**Proteome of Arabidopsis thaliana rosette leaves with trichomes intact (1 to 338 of 1693)**

Rosettes of Col-0 wild-type Arabidopsis thaliana, grown for six weeks through a perforated plate and cut off at the base, were sampled as a leaf reference before any trichomes were removed. Arabidopsis leaf trichomes are large, branched, single-celled hairs on the leaf surface, so this material is mostly ordinary leaf tissue with a small trichome contribution.

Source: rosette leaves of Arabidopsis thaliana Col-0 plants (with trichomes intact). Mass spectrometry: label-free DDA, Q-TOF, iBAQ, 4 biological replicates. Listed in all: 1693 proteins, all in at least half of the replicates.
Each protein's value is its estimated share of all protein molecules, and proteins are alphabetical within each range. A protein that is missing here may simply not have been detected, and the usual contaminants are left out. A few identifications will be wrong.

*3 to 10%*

| Gene name | Protein name |
| --- | --- |
| rbcL | Ribulose bisphosphate carboxylase large chain |

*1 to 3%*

| Gene | Protein |
| --- | --- |
| atpB | ATP synthase subunit beta, chloroplastic |
| LHCA3 | Photosystem I chlorophyll a/b-binding protein 3-1, chloroplastic |
| LHCA4 | Chlorophyll a-b binding protein 4, chloroplastic |
| LHCB1.3/LHCB1.2/LHCB1.1 | Chlorophyll a-b binding protein 1, chloroplastic |
| LHCB4.1 | Chlorophyll a-b binding protein CP29.1, chloroplastic |
| LHCB5 | Chlorophyll a-b binding protein CP26, chloroplastic |
| LHCB6 | Chlorophyll a-b binding protein, chloroplastic |
| psaD1/PSAD2 | Photosystem I reaction center subunit II-1, chloroplastic |
| PSAF | Photosystem I reaction center subunit III, chloroplastic |
| psbB | Photosystem II CP47 reaction center protein |
| psbC | Photosystem II CP43 reaction center protein |
| PSBP1 | Oxygen-evolving enhancer protein 2-1, chloroplastic |
| PSBQ2 | Oxygen-evolving enhancer protein 3-2, chloroplastic |
| RBCS-1A | Ribulose bisphosphate carboxylase small subunit 1A, chloroplastic |
| RCA | Ribulose bisphosphate carboxylase/oxygenase activase, chloroplastic |
| TIP1-2 | Aquaporin TIP1-2 |

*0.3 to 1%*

| Gene | Description |
| --- | --- |
| At1g07660 | Histone H4 |
| At1g13930 | Nodulin-related protein 2 |
| At1g32060 | Phosphoribulokinase, chloroplastic |
| At5g08670/At5g08690/At5g08680 | ATP synthase subunit beta-1, mitochondrial |
| ATPC1 | ATP synthase gamma chain 1, chloroplastic |
| ATPD | ATP synthase subunit delta, chloroplastic |
| atpE | ATP synthase epsilon chain, chloroplastic |
| atpF | ATP synthase subunit b, chloroplastic |
| CSP41B | Chloroplast stem-loop binding protein of 41 kDa b, chloroplastic |
| CURT1A | Protein CURVATURE THYLAKOID 1A, chloroplastic |
| ESM1 | GDSL esterase/lipase ESM1 |
| F13I12.120 | Thylakoid soluble phosphoprotein |
| FBA2 | Fructose-bisphosphate aldolase 2, chloroplastic |
| GAPB | Glyceraldehyde-3-phosphate dehydrogenase GAPB, chloroplastic |
| GSTF2 | Glutathione S-transferase F2 |
| KIN2 | Stress-induced protein KIN2 |
| LFNR1 | Ferredoxin--NADP reductase, leaf isozyme 1, chloroplastic |
| LHCA2 | Photosystem I chlorophyll a/b-binding protein 2, chloroplastic |
| LHCB3 | Chlorophyll a-b binding protein 3, chloroplastic |
| LHCB4.2 | Chlorophyll a-b binding protein CP29.2, chloroplastic |
| PCAP1 | Plasma membrane-associated cation-binding protein 1 |
| PDE334 | AT4g32260/F10M6_100 |
| petA | Cytochrome f |
| petB | Cytochrome b6 |
| petC | Cytochrome b6-f complex iron-sulfur subunit, chloroplastic |
| PGK1 | Phosphoglycerate kinase 1, chloroplastic |
| psaA | Photosystem I P700 chlorophyll a apoprotein A1 |
| psaB | Photosystem I P700 chlorophyll a apoprotein A2 |
| PSAE2 | Photosystem I reaction center subunit IV B, chloroplastic |
| PSAG | Photosystem I reaction center subunit V, chloroplastic |
| PSAL | Photosystem I reaction center subunit XI, chloroplastic |
| psbA | Photosystem II protein D1 |
| psbD | Photosystem II D2 protein |
| psbE | Cytochrome b559 subunit alpha |
| PSBQ1 | Oxygen-evolving enhancer protein 3-1, chloroplastic |
| PSBS | Photosystem II 22 kDa protein, chloroplastic |
| RBCS-1B | Ribulose bisphosphate carboxylase small subunit 1B, chloroplastic |
| RBCS-3B/RBCS-2B | Ribulose bisphosphate carboxylase small subunit 3B, chloroplastic |
| TGG1 | Myrosinase 1 |
| TIP2-1 | Aquaporin TIP2-1 |
| TKL-1 | Transketolase-1, chloroplastic |
| TUFA | Elongation factor Tu, chloroplastic |

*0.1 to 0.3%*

| Gene | Protein |
| --- | --- |
| A2/A4/A3/… | Elongation factor 1-alpha 2 |
| AAC1 | ADP,ATP carrier protein 1, mitochondrial |
| ANN1 | Annexin D1 |
| AOR | NADPH-dependent alkenal/one oxidoreductase, chloroplastic |
| APX1 | L-ascorbate peroxidase 1, cytosolic |
| ARF2-A/ARF1/ARF2-B | ADP-ribosylation factor 2-A |
| At1g03680 | Thioredoxin M1, chloroplastic |
| At1g54780 | UPF0603 protein At1g54780, chloroplastic |
| At2g28720/At3g46030/At5g22880/… | Histone H2B.3 |
| At3g26450 | Major latex protein, putative |
| At3g52300 | ATP synthase subunit d, mitochondrial |
| At3g55800 | Sedoheptulose-1,7-bisphosphatase, chloroplastic |
| At4g02530 | Thylakoid lumenal 16.5 kDa protein, chloroplastic |
| At4g23670 | AT4G23670 protein |
| At5g06290 | 2-Cys peroxiredoxin BAS1-like, chloroplastic |
| ATPA | ATP synthase subunit alpha, mitochondrial |
| BAS1 | 2-Cys peroxiredoxin BAS1, chloroplastic |
| BCA1 | Beta carbonic anhydrase 1, chloroplastic |
| CAM5/CAM6/CAM7/… | Calmodulin-5 |
| CAS | Calcium sensing receptor, chloroplastic |
| CAT3 | Catalase-3 |
| CFBP1 | Fructose-1,6-bisphosphatase 1, chloroplastic |
| COR47 | Dehydrin COR47 |
| CORI3 | Cystine lyase CORI3 |
| CP29B | RNA-binding protein CP29B, chloroplastic |
| CPN20 | 20 kDa chaperonin, chloroplastic |
| CPN60A1 | Chaperonin 60 subunit alpha 1, chloroplastic |
| CSD2 | Superoxide dismutase [Cu-Zn] 2, chloroplastic |
| CYP20-3 | Peptidyl-prolyl cis-trans isomerase CYP20-3, chloroplastic |
| CYP74A | Allene oxide synthase, chloroplastic |
| CYS4 | Cysteine proteinase inhibitor 4 |
| DHAR1 | Glutathione S-transferase DHAR1, mitochondrial |
| ENO2 | Bifunctional enolase 2/transcriptional activator |
| ENODL2 | Early nodulin-like protein 2 |
| F18L15.150 |  |
| F26G5_50 | At3g44100 |
| FBA1 | Fructose-bisphosphate aldolase 1, chloroplastic |
| FDH1 | Formate dehydrogenase, chloroplastic/mitochondrial |
| FKBP16-4 | Peptidyl-prolyl cis-trans isomerase FKBP16-4, chloroplastic |
| GAPA1 | Glyceraldehyde-3-phosphate dehydrogenase GAPA1, chloroplastic |
| GDPDL1 | Glycerophosphodiester phosphodiesterase GDPDL1 |
| GER3 | Germin-like protein subfamily 3 member 3 |
| GLN2 | Glutamine synthetase, chloroplastic/mitochondrial |
| GLO1 | Glycolate oxidase 1 |
| GLU1 | Ferredoxin-dependent glutamate synthase 1, chloroplastic/mitochondrial |
| GPX1 | Phospholipid hydroperoxide glutathione peroxidase 1, chloroplastic |
| GRXC2 | Glutaredoxin-C2 |
| GSTF10 | Glutathione S-transferase F10 |
| GSTU19 | Glutathione S-transferase U19 |
| HCF136 | Photosystem II stability/assembly factor HCF136, chloroplastic |
| HPR | Glycerate dehydrogenase HPR, peroxisomal |
| LFNR2 | Ferredoxin--NADP reductase, leaf isozyme 2, chloroplastic |
| LHCA1 | Chlorophyll a-b binding protein 6, chloroplastic |
| LOX2 | Lipoxygenase 2, chloroplastic |
| MDAR1 | Monodehydroascorbate reductase 1, peroxisomal |
| MDAR5 | Monodehydroascorbate reductase, chloroplastic/mitochondrial |
| MET1 | Protein MET1, chloroplastic |
| MP3 | Probable steroid-binding protein 3 |
| MPH1 | Protein MAINTENANCE OF PSII UNDER HIGH LIGHT 1 |
| NDB2 | External alternative NAD(P)H-ubiquinone oxidoreductase B2, mitochondrial |
| NDPK2 | Nucleoside diphosphate kinase II, chloroplastic |
| OASA1 | Cysteine synthase 1 |
| OASB | Cysteine synthase, chloroplastic/chromoplastic |
| OEP161 | Outer envelope pore protein 16-1, chloroplastic |
| PAP1 | Probable plastid-lipid-associated protein 1, chloroplastic |
| PAP2 | Probable plastid-lipid-associated protein 2, chloroplastic |
| PAP6 | Plastid-lipid-associated protein 6, chloroplastic |
| PGLP1B/PGLP1A | Phosphoglycolate phosphatase 1B, chloroplastic |
| PIP2-1 | Aquaporin PIP2-1 |
| PLAT1 | PLAT domain-containing protein 1 |
| PMDH2 | Malate dehydrogenase 2, peroxisomal |
| PPA6 | Soluble inorganic pyrophosphatase 6, chloroplastic |
| PRXIIE | Peroxiredoxin-2E, chloroplastic |
| PRXQ | Peroxiredoxin Q, chloroplastic |
| PSBO1 | Oxygen-evolving enhancer protein 1-1, chloroplastic |
| PSBO2 | Oxygen-evolving enhancer protein 1-2, chloroplastic |
| PSBR | Photosystem II 10 kDa polypeptide, chloroplastic |
| PTAC16 | Protein PLASTID TRANSCRIPTIONALLY ACTIVE 16, chloroplastic |
| QCR7-1 | Cytochrome b-c1 complex subunit 7-1, mitochondrial |
| RAN1/RAN3/RAN2 | GTP-binding nuclear protein Ran-1 |
| RBG7 | Glycine-rich RNA-binding protein 7 |
| RIDA | Reactive Intermediate Deaminase A, chloroplastic |
| RIQ1 | Wiskott-aldrich syndrome family protein, putative (DUF1118) |
| RPI3 | Probable ribose-5-phosphate isomerase 3, chloroplastic |
| RPL11 | Large ribosomal subunit protein uL11c |
| RPL12C/RPL12A | Large ribosomal subunit protein bL12cx |
| RPL23AB/RPL23AA | Large ribosomal subunit protein uL23y |
| RPL27C/RPL27B | Large ribosomal subunit protein eL27x |
| RPL34B/RPL34A/RPL34C | Large ribosomal subunit protein eL34y |
| RPP0B | Large ribosomal subunit protein uL10y |
| RPP2A | Large ribosomal subunit protein P2z |
| RPP2B | Large ribosomal subunit protein P2y |
| RPS1 | Small ribosomal subunit protein bS1c |
| RPS18A | Small ribosomal subunit protein uS13z/uS13y/uS13x |
| RPS24A | Small ribosomal subunit protein eS24z |
| RPS26C/RPS26A/RPS26B | Small ribosomal subunit protein eS26x |
| RPS4A/RPS4D/RPS4B | Small ribosomal subunit protein eS4z |
| rps7-A | Small ribosomal subunit protein uS7cz/uS7cy |
| RPS8A | Small ribosomal subunit protein eS8z |
| RPSaA | Small ribosomal subunit protein uS2z |
| RRF | Ribosome-recycling factor, chloroplastic |
| RUB2/RUB1/RPL40B/… | Ubiquitin-NEDD8-like protein RUB2 |
| TCTP1 | Translationally-controlled tumor protein 1 |
| TGG2 | Myrosinase 2 |
| THF1 | Protein THYLAKOID FORMATION 1, chloroplastic |
| TIM | Triosephosphate isomerase, chloroplastic |
| TL29 | Thylakoid lumenal 29 kDa protein, chloroplastic |
| TRX3 | Thioredoxin H3 |
| TRXM2 | Thioredoxin M2, chloroplastic |
| VDAC1 | Mitochondrial outer membrane protein porin 1 |
| VHA-A | V-type proton ATPase catalytic subunit A |

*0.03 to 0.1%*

| Symbol | Protein name |
| --- | --- |
| ACR11 | ACT domain-containing protein ACR11 |
| ACT7 | Actin-7 |
| ADF3 | Actin-depolymerizing factor 3 |
| ADK1 | Adenylate kinase 4 |
| AGT1 | Serine--glyoxylate aminotransferase |
| ALDH11A3 | NADP-dependent glyceraldehyde-3-phosphate dehydrogenase |
| AOC2 | Allene oxide cyclase 2, chloroplastic |
| APA1 | Aspartic proteinase A1 |
| APS1 | Glucose-1-phosphate adenylyltransferase small subunit, chloroplastic |
| ASP5 | Aspartate aminotransferase, chloroplastic |
| At1g23130 | At1g23130/T26J12_10 |
| At1g23190 | Probable phosphoglucomutase, cytoplasmic 1 |
| At1g30230 | Elongation factor 1-delta 1 |
| At1g32220 | Uncharacterized protein At1g32220, chloroplastic |
| At1g53240 | Malate dehydrogenase 1, mitochondrial |
| At1g56190 | Phosphoglycerate kinase 2, chloroplastic |
| At1g57720 | Probable elongation factor 1-gamma 2 |
| At1g67280 | Probable lactoylglutathione lyase, chloroplastic |
| At2g10940 | At2g10940/F15K19.1 |
| At2g21530 | At2g21530 |
| At2g21870 | Probable ATP synthase 24 kDa subunit, mitochondrial |
| At2g37660 | Uncharacterized protein At2g37660, chloroplastic |
| At2g44310 | Calcium-binding EF-hand family protein |
| At2g44920 | Thylakoid lumenal 15 kDa protein 1, chloroplastic |
| At3g03776 | Hydroxyproline-rich glycoprotein family protein |
| At3g08740 | Elongation factor P (EF-P) family protein |
| At3g17020 | AT3g17020/K14A17_14 |
| At3g20820 | Leucine-rich repeat (LRR) family protein |
| At3g47520 | Malate dehydrogenase, chloroplastic |
| At3g63540 | Thylakoid lumenal 19 kDa protein, chloroplastic |
| At5g13450 | ATP synthase subunit O, mitochondrial |
| At5g13850 | Nascent polypeptide-associated complex subunit alpha-like protein 3 |
| At5g14910 | AT5g14910/F2G14_30 |
| At5g19510 | Elongation factor 1-beta 2 |
| At5g24165 | At5g24165 |
| At5g52840 | Probable NADH dehydrogenase [ubiquinone] 1 alpha subcomplex subunit 5, mitochondrial |
| At5g58330 | Malate dehydrogenase [NADP], chloroplastic |
| BCA2 | Beta carbonic anhydrase 2, chloroplastic |
| CBBY | CBBY-like protein |
| CICDH | Cytosolic isocitrate dehydrogenase [NADP] |
| COR15A | Protein COLD-REGULATED 15A, chloroplastic |
| COX6B-1 | Cytochrome c oxidase subunit 6b-1 |
| CP31A | 31 kDa ribonucleoprotein, chloroplastic |
| CPEFG | Elongation factor G, chloroplastic |
| CPN10-2 | 10 kDa chaperonin 2, chloroplastic |
| CPN60B1/CPN60B2 | Chaperonin 60 subunit beta 1, chloroplastic |
| CSD1/CSD3 | Superoxide dismutase [Cu-Zn] 1 |
| CTIMC | Triosephosphate isomerase, cytosolic |
| CYFBP | Fructose-1,6-bisphosphatase, cytosolic |
| CYP18-4 | Peptidyl-prolyl cis-trans isomerase CYP18-4 |
| CYP19-1 | Peptidyl-prolyl cis-trans isomerase CYP19-1 |
| CYP38 | Peptidyl-prolyl cis-trans isomerase CYP38, chloroplastic |
| CYS1 | Cysteine proteinase inhibitor 1 |
| CYSC1 | Bifunctional L-3-cyanoalanine synthase/cysteine synthase C1, mitochondrial |
| DBP | Remorin |
| DEGP1 | Protease Do-like 1, chloroplastic |
| DHAR3 | Glutathione S-transferase DHAR3, chloroplastic |
| ERD10 | Dehydrin ERD10 |
| FBA5 | Fructose-bisphosphate aldolase 5, cytosolic |
| FKBP16-3 | Peptidyl-prolyl cis-trans isomerase FKBP16-3, chloroplastic |
| FKBP17-2 | Peptidyl-prolyl cis-trans isomerase FKBP17-2, chloroplastic |
| FLA13 | Fasciclin-like arabinogalactan protein 13 |
| FLA8 | Fasciclin-like arabinogalactan protein 8 |
| FQR1 | NAD(P)H dehydrogenase (quinone) FQR1 |
| FTSH2 | ATP-dependent zinc metalloprotease FTSH 2, chloroplastic |
| GAD2 | Glutamate decarboxylase 2 |
| GAPA2 | Glyceraldehyde-3-phosphate dehydrogenase GAPA2, chloroplastic |
| GDCST | Aminomethyltransferase, mitochondrial |
| GDH3 | Glycine cleavage system H protein 3, mitochondrial |
| GGAT1 | Glutamate--glyoxylate aminotransferase 1 |
| GLN1-1 | Glutamine synthetase cytosolic isozyme 1-1 |
| GLN1-2 | Glutamine synthetase cytosolic isozyme 1-2 |
| GLO2 | Glycolate oxidase 2 |
| GLYK | D-glycerate 3-kinase, chloroplastic |
| GLYR1 | Glyoxylate/succinic semialdehyde reductase 1 |
| GPX6 | Probable phospholipid hydroperoxide glutathione peroxidase 6, mitochondrial |
| GRF10 | 14-3-3-like protein GF14 epsilon |
| GRF6/GRF8 | 14-3-3-like protein G-BOX factor 14 lambda |
| GRF9 | 14-3-3-like protein GF14 mu |
| GSTF8 | Glutathione S-transferase F8, chloroplastic |
| GSTF9 | Glutathione S-transferase F9 |
| GSTU20 | Glutathione S-transferase U20 |
| HOL1 | Thiocyanate methyltransferase 1 |
| HSBP | Heat shock factor-binding protein |
| HSP70-3 | Heat shock 70 kDa protein 3 |
| JAL35 | Jacalin-related lectin 35 |
| LHCB2.2 | Chlorophyll a-b binding protein 2.2, chloroplastic |
| LLP | Lectin-like protein |
| LOS1 | Elongation factor 2 |
| LPD1 | Dihydrolipoyl dehydrogenase 1, mitochondrial |
| MOD1 | Enoyl-[acyl-carrier-protein] reductase [NADH], chloroplastic |
| MPT3 | Mitochondrial phosphate carrier protein 3, mitochondrial |
| MS1 | 5-methyltetrahydropteroyltriglutamate--homocysteine methyltransferase 1 |
| MSD1 | Superoxide dismutase [Mn] 1, mitochondrial |
| NDK1 | Nucleoside diphosphate kinase 1 |
| NDPK3 | Nucleoside diphosphate kinase III, chloroplastic/mitochondrial |
| NEET | CDGSH iron-sulfur domain-containing protein NEET |
| NIT3 | Nitrilase 3 |
| PAP3 | Probable plastid-lipid-associated protein 3, chloroplastic |
| PAP4 | Probable plastid-lipid-associated protein 4, chloroplastic |
| PATL1 | Patellin-1 |
| PDH2 | Pyruvate dehydrogenase E1 component subunit beta-1, mitochondrial |
| PER12 | Peroxidase 12 |
| PER34 | Peroxidase 34 |
| PGK3 | Phosphoglycerate kinase 3, cytosolic |
| PGRL1A | PGR5-like protein 1A, chloroplastic |
| PHB3/PHB4 | Prohibitin-3, mitochondrial |
| PHS2 | Alpha-glucan phosphorylase 2, cytosolic |
| PIP1-2 | Aquaporin PIP1-2 |
| PIP2-7 | Aquaporin PIP2-7 |
| PPL1 | PsbP-like protein 1, chloroplastic |
| PRXIIB | Peroxiredoxin-2B |
| PSAE1 | Photosystem I reaction center subunit IV A, chloroplastic |
| PSAN | Photosystem I reaction center subunit N, chloroplastic |
| PSAO | Photosystem I subunit O |
| PSB28 | Photosystem II reaction center PSB28 protein, chloroplastic |
| PSB33 | Rieske (2Fe-2S) domain-containing protein |
| RABH1B | Ras-related protein RABH1b |
| RD21A | Cysteine proteinase RD21A |
| RER4 | Protein RETICULATA-RELATED 4, chloroplastic |
| RPE | Ribulose-5-phosphate-3-epimerase, chloroplastic |
| RPL1 | Large ribosomal subunit protein uL1c |
| RPL11A/RPL11B | Large ribosomal subunit protein uL5z |
| RPL12B | Large ribosomal subunit protein uL11y |
| RPL13B | Large ribosomal subunit protein eL13z |
| rpl14 | Large ribosomal subunit protein uL14c |
| RPL15B/RPL15A | Large ribosomal subunit protein eL15y |
| RPL18AB/RPL18AD | Large ribosomal subunit protein eL20y |
| RPL18C/RPL18B | Large ribosomal subunit protein eL18x |
| RPL19A | Large ribosomal subunit protein eL19x |
| RPL21E/RPL21A | Large ribosomal subunit protein eL21x/eL21w |
| RPL24B/RPL24A | Large ribosomal subunit protein eL24y |
| RPL26A | Large ribosomal subunit protein uL24z |
| RPL27 | Large ribosomal subunit protein bL27c |
| RPL28A | Large ribosomal subunit protein eL28z |
| RPL31 | Large ribosomal subunit protein bL31c |
| RPL3A | Large ribosomal subunit protein uL3c |
| RPL4 | Large ribosomal subunit protein uL4c |
| RPL6 | Large ribosomal subunit protein uL6c |
| RPL6A | Large ribosomal subunit protein eL6z |
| RPL6B/RPL6C | Large ribosomal subunit protein eL6y |
| RPL7B | Large ribosomal subunit protein uL30y |
| RPL9 | Large ribosomal subunit protein bL9c |
| RPP1A | Large ribosomal subunit protein P1w |
| RPS10A/RPS10C | Small ribosomal subunit protein eS10z |
| RPS13B/RPS13A | Small ribosomal subunit protein uS15y |
| RPS14B | Small ribosomal subunit protein uS11y |
| RPS16-1 | Small ribosomal subunit protein bS16cy |
| RPS20A | Small ribosomal subunit protein uS10z/uS10x |
| RPS27B/RPS27A | Small ribosomal subunit protein eS27y |
| rps3 | Small ribosomal subunit protein uS3c |
| rps4 | Small ribosomal subunit protein uS4c |
| RPS6B | Small ribosomal subunit protein eS6y |
| rps8 | Small ribosomal subunit protein uS8c |
| SBT1.4 | Subtilisin-like protease SBT1.4 |
| SHM1 | Serine hydroxymethyltransferase 1, mitochondrial |
| STR4 | Rhodanese-like domain-containing protein 4, chloroplastic |
| THI1 | Thiamine thiazole synthase, chloroplastic |
| TIL | Temperature-induced lipocalin-1 |
| TIP2-2 | Probable aquaporin TIP2-2 |
| TL17 | Thylakoid lumenal 17.4 kDa protein, chloroplastic |
| TRR14 | At4g10300 |
| UCRQ-1/UCRQ-2 | Cytochrome b-c1 complex subunit 8-1, mitochondrial |
| UGP2 | UTP--glucose-1-phosphate uridylyltransferase 2 |
| VDAC3 | Mitochondrial outer membrane protein porin 3 |
| VHA-C | V-type proton ATPase subunit C |
| VHA-E1 | V-type proton ATPase subunit E1 |
| VHA-G1 | V-type proton ATPase subunit G1 |

Photosynthetic machinery dominates the top of the list: the large and small Rubisco subunits and Rubisco activase, photosystem I and II core subunits, light-harvesting chlorophyll a/b-binding proteins and the chloroplast ATP synthase. Tonoplast aquaporins and myrosinase 1 (TGG1), part of the glucosinolate defence system, are also among the most abundant proteins.